Sus scrofa Rabphilin-3A (RPH3A) [A0A5G2QAK6]

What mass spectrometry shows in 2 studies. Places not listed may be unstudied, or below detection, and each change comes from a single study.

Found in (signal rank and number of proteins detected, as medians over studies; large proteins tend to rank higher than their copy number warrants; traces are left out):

• cerebral cortex [rank 450 of 4600 (1 study)]
• caudate nucleus [rank 520 of 5100 (1 study)]
• pancreas [rank 3600 of 6900 (1 study)]